Title: IGLC2, Immunoglobulin lambda constant 2, Homo sapiens [P0DOY2]

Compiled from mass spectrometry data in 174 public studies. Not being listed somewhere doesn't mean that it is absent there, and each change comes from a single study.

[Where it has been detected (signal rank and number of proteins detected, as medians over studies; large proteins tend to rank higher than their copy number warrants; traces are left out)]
- sonicate fluid	#6 of 1000 (1 study)
- seroma fluid	#4 of 210 (1 study)
- tumor interstitial fluid	#14 of 2200 (1 study)
- dermal interstitial fluid	#7 of 480 (1 study)
- tear fluid	#19 of 3000 (3 studies, 13 to 150)
- lymph node	#16 of 2000 (1 study)
- urinary bladder	#27 of 4600 (1 study)
- gingiva	#18 of 1400 (1 study)
- mural thrombus	#20 of 1700 (1 study)
- ovary	#29 of 2300 (1 study)
- thoracic aorta	#53 of 6800 (1 study)
- vertebral bone marrow	#22 of 760 (1 study)
- breast	#51 of 3500 (2 studies, 34 to 68)
- tonsil	#41 of 2200 (1 study)
- subcutaneous adipose tissue	#56 of 3900 (2 studies, 54 to 59)
- visceral adipose tissue	#52 of 2300 (1 study)
- vitreous humor	#28 of 600 (2 studies, 14 to 41)
- cerebrospinal fluid	#38 of 900 (11 studies, middle half 20 to 69)
- blood plasma	#24 of 350 (25 studies, middle half 12 to 31)
- ascending colon	#64 of 2300 (1 study)
- ovarian carcinoma	#92 of 4400 (1 study)
- uterine fluid	#74 of 2400 (1 study)
- thyroid	#69 of 2000 (2 studies, 17 to 120)
- bronchoalveolar lavage fluid	#58 of 1400 (2 studies, 5 to 110)
- bile duct	#46 of 880 (1 study)
- dermis	#47 of 810 (1 study)
- pancreatic stroma	#84 of 2000 (1 study)
- lung	#97 of 2500 (5 studies, 58 to 180)
- stool microbiome (microbial community with Homo sapiens)	#63 of 720 (1 study)
- cerebrospinal fluid (Homo sapiens with Streptococcus pneumoniae)	#30 of 160 (1 study)
- aqueous humor	#74 of 940 (4 studies, 33 to 1000)
- appendix	#110 of 2000 (1 study)
- uterosacral ligament	#74 of 870 (1 study)
- infrarenal aorta	#120 of 2300 (1 study)
- anus	#140 of 2600 (1 study)
- wound fluid	#76 of 750 (1 study)
- heart	#160 of 3200 (2 studies, 32 to 290)
- placenta	#160 of 2500 (1 study)
- mitral valve	#170 of 3000 (1 study)
- adrenal gland	#200 of 3600 (1 study)
- motor cortex	#180 of 3000 (1 study)
- ocular surface	#140 of 1600 (1 study)
- tumor	#280 of 6200 (1 study)
- synovial membrane	#310 of 7000 (1 study)
- pancreatic neuroendocrine neoplasm	#320 of 7000 (1 study)
- exhaled breath condensate	#65 of 270 (1 study)
- seminal vesicle	#170 of 1800 (1 study)
- colorectal tumor	#370 of 8000 (2 studies, 320 to 420)
- coronary artery	#120 of 880 (1 study)
- exhaled breath condensate (Homo sapiens with Mycobacterium tuberculosis)	#75 of 240 (1 study)
- seminal plasma	#61 of 140 (1 study)
- sputum	#120 of 530 (3 studies, 24 to 230)
- colorectal adenoma	#400 of 5200 (2 studies, 300 to 510)
- skin epidermis	#87 of 240 (1 study)
- vertebral bone	#120 of 360 (1 study)
- exocrine pancreas parenchyma	#340 of 2500 (1 study)
- liver	#500 of 4900 (7 studies, 35 to 3600)
- carotid atherosclerotic plaque	#310 of 1600 (1 study)
- endometrium	#500 of 4000 (1 study)
- lymph node perfusate	#310 of 1500 (1 study)
- gut microbiome (microbial community with Homo sapiens)	#260 of 790 (1 study)
- chorionic villi	#290 of 770 (1 study)
- skeletal muscle fibers	#450 of 1800 (3 studies, 210 to 470)
- hippocampus	#690 of 4100 (2 studies, 520 to 850)
- sensorimotor cortex	#620 of 3200 (1 study)
- nasal mucosa	#690 of 4000 (1 study)
- buccal epithelial cells	#240 of 440 (1 study)
- middle temporal gyrus	#670 of 3200 (1 study)
- skeletal muscle	#520 of 1900 (5 studies, 220 to 690)
- esophagus	#980 of 5900 (2 studies, 410 to 1600)
- substantia nigra	#990 of 5200 (1 study)
- pleura	#1000 of 5500 (1 study)
- placental villi (Homo sapiens with Zika virus)	#810 of 3200 (1 study)
- umbilical artery	#340 of 500 (1 study)
- kidney cortex	#1200 of 6200 (1 study)
- glomerulus	#580 of 1400 (2 studies, 530 to 630)
- brain	#1200 of 5700 (2 studies, 250 to 2100)
- prefrontal cortex	#1500 of 8500 (1 study)
- platelets	#930 of 2800 (2 studies, 650 to 1200)
- placental villi	#1000 of 3200 (1 study)
- medulloblastoma	#1900 of 8200 (1 study)
- medulloblastoma tumor	#1900 of 8300 (1 study)
- blood platelets	#930 of 1900 (3 studies, 240 to 930)
- temporal lobe	#1300 of 3800 (1 study)
- bone marrow plasma cells	#1100 of 2800 (1 study)
- craniopharyngioma	#1400 of 3600 (1 study)
- retina	#1500 of 4100 (2 studies, 560 to 2500)
- colon	#1400 of 2700 (3 studies, 160 to 1600)
- kidney	#1500 of 3200 (2 studies, 1300 to 1600)
- white matter	#2600 of 6900 (1 study)
- pancreatic islets	#2300 of 4700 (1 study)
- mesenchymal stem cells	#3300 of 7500 (1 study)
- CD34+ hematopoietic stem/progenitor cells	#3800 of 7000 (1 study)

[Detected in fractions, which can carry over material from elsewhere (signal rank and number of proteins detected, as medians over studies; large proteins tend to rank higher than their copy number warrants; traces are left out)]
- ascites, soluble fraction	#7 of 380 (1 study)
- ascites, extracellular vesicles	#17 of 1500 (1 study)
- cerebrospinal fluid, extracellular vesicles	#25 of 1300 (1 study)
- blood plasma, bead-enriched proteins	#11 of 240 (1 study)
- pericardial fluid, depleted of abundant proteins	#23 of 380 (1 study)
- wastewater, soluble fraction (Homo sapiens with Sus scrofa with Gallus gallus with Bos taurus with Rattus norvegicus with Mus musculus)	#39 of 620 (1 study)
- liver, RIPA-soluble fraction	#81 of 2200 (1 study)
- breast, extracellular matrix	#48 of 540 (1 study)
- musculoskeletal amyloidoma, Congo red-positive regions	#40 of 260 (1 study)
- skin, cellular extract	#140 of 1500 (1 study)
- ovary, extracellular matrix-enriched fraction	#55 of 220 (1 study)
- aortic valve, extracellular vesicles	#120 of 900 (1 study)
- leukocyte- and platelet-rich fibrin, culture medium	#120 of 900 (1 study)
- blood serum, depleted of abundant proteins	#94 of 580 (4 studies, 45 to 140)
- lung, extracellular vesicles	#170 of 1800 (1 study)
- ascites, depleted of abundant proteins	#82 of 420 (1 study)
- urine, extracellular vesicles	#180 of 1700 (4 studies, 17 to 260)
- dermis, salt-extractable matrix	#110 of 640 (1 study)
- carotid atherosclerotic plaque, extracellular vesicles	#180 of 980 (2 studies, 71 to 280)
- bronchoalveolar lavage fluid, depleted of abundant proteins	#230 of 1700 (1 study)
- hemodialysis filter membrane eluate, eluate	#220 of 1000 (1 study)
- stomach, ultrafiltrate below 10 kDa	#300 of 1700 (1 study)
- Brodmann area 39 cortex, sarkosyl-insoluble fraction	#250 of 1200 (1 study)
- hippocampus, lysis buffer extract	#530 of 4300 (1 study)
- metastatic melanoma tissue, extracellular vesicles	#1000 of 6000 (1 study)
- retina, lysis buffer extract	#910 of 4400 (1 study)
- white matter, extracellular vesicles	#830 of 3500 (1 study)
- plasma cells, cell surface	#870 of 3500 (1 study)
- hippocampus, RIPA buffer extract	#990 of 4200 (1 study)
- retina, RIPA buffer extract	#1300 of 4600 (1 study)

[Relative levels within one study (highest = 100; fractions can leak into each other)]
- fractions of blood plasma: whole 100, extracellular vesicles 63, depleted of abundant proteins 1
- blood plasma 100, dermal interstitial fluid 29, red blood cells 1

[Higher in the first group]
- blood plasma of infants; biliary atresia vs healthy controls: 1.6× (n=9)
- infrarenal abdominal aorta tissue from human adults; aneurysm tissue without thrombus vs control aorta: 3.9× (n=5)
- intestinal biopsies (ileum or colon) from newly diagnosed, treatment-naive patients and healthy controls; Crohn's disease vs healthy control: 2.9× (n=67)
- RIPA-soluble protein fraction of human liver tissue; severe alcohol-related hepatitis vs healthy liver: 2.1× (n=11)
- lung tissue biopsies from adult patients; idiopathic pulmonary fibrosis vs control: 1.9× (n=11)
- post-mortem middle temporal lobe grey matter from human donors; late-onset Alzheimer's disease vs age-matched cognitively unimpaired older controls: 1.5× (n=31)
- tissue-engineered human veins; reconditioning with whole blood vs decellularized: 7.6× (n=15)

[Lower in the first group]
- large extracellular vesicles isolated from blood plasma of healthy adults; 7 days storage vs immediate processing, citrate tube: 6.4× (n=3)
- serum from human adults depleted of abundant proteins; 4 months after COVID-19 vs acute phase: 1.8× (n=16)
- liver tissue from patients with hepatocellular carcinoma; hepatocellular carcinoma tumor vs adjacent non-tumor tissue: 1.5× (n=124)
- whole saliva of adults aged 55-64 years; periodontitis vs periodontally healthy: 1.7× (n=15)

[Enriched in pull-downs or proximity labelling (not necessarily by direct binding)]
- Strep-Tactin pull-downs from pooled human blood plasma; streptolysin O pull-down vs GFP alone, undiluted plasma: 31× (n=3, technical repeats)
- Strep-Tactin pull-downs from pooled human blood plasma; C5a peptidase pull-down vs GFP alone, undiluted plasma: 6.4× (n=3, technical repeats)
- Strep-Tactin pull-downs from pooled human blood plasma; streptolysin O pull-down vs GFP alone, plasma diluted to 50%: 140× (n=3, technical repeats)
- Strep-Tactin pull-downs from pooled human blood plasma; C5a peptidase pull-down vs GFP alone, plasma diluted to 50%: 4.4× (n=3, technical repeats)
- Strep-Tactin pull-downs from pooled human saliva; C5a peptidase pull-down vs GFP alone: 6.2× (n=3, technical repeats)

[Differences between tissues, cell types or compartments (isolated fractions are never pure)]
- Homo sapiens ascites; EV-rich SEC fraction vs bulk protein SEC fraction: 3.5× lower (n=12)
- Homo sapiens; dermal interstitial fluid vs blood plasma: 2.9× lower (n=5)
- Homo sapiens; red blood cells vs dermal interstitial fluid: 83× lower (n=5)